## Ptprt – Receptor-type tyrosine-protein phosphatase T, Mus musculus

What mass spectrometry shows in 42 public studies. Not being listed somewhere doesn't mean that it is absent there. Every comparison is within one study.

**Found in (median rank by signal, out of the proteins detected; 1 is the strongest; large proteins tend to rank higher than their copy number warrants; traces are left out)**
mIMCD3 cells | rank 1400 of 5400 (1 study)
cerebrospinal fluid | rank 1200 of 2100 (2 studies, 980 to 1300)
striatum | rank 3100 of 6700 (2 studies, 3000 to 3200)
cerebral cortex | rank 3300 of 6800 (6 studies, 2000 to 4400)
cortical neurons | rank 3500 of 7300 (2 studies, 3000 to 4000)
thalamus | rank 4100 of 8800 (1 study)
frontal cortex | rank 3300 of 5400 (2 studies, 2000 to 4500)
hypothalamus | rank 4000 of 7100 (3 studies, 3800 to 4600)
prefrontal cortex | rank 3500 of 5500 (2 studies, 3100 to 3900)
midbrain | rank 3400 of 5100 (1 study)
brain | rank 3800 of 6100 (13 studies, middle half 3400 to 4100)
hippocampal neurons | rank 4400 of 8000 (1 study)
hippocampus | rank 4300 of 7300 (7 studies, 2600 to 4600)
cortex | rank 4600 of 6700 (1 study)
primary neurons | rank 5700 of 9200 (1 study)
kidney | rank 6500 of 11000 (1 study)
liver | rank 7200 of 11000 (1 study)

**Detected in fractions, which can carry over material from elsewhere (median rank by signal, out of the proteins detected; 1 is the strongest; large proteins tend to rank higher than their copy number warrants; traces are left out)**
cerebral cortex, synaptoneurosomes | rank 2300 of 8600 (1 study)

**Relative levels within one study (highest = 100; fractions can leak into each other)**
brain 100, kidney 45, liver 31

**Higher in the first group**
cerebrospinal fluid of 3-month-old C57BL/6J mice | pexidartinib (PLX3397) microglia depletion vs untreated control | 2× (n=9)

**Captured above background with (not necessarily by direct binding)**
biotinylated proteins captured from hippocampal CA1 pyramidal neurons of mice | PSD95 intrabody-TurboID vs control TurboID, wild-type mice, 6 months | quantified only in WT 6m PSD95 (n=4)
biotinylated proteins captured from hippocampal CA1 of mice | PSD95-TurboID in stratum radiatum vs control TurboID | quantified only in Stratum radiatum (n=4)

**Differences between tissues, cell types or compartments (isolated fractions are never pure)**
Mus musculus | isolated brain endothelial cells vs full brain tissue | quantified only in Full brain (n=4)
Mus musculus | dorsal spinal cord vs dorsal root ganglia | 4.4× higher (n=6)
Mus musculus | kidney vs brain | 2.3× lower (n=2)
Mus musculus | liver vs brain | 3.3× lower (n=2)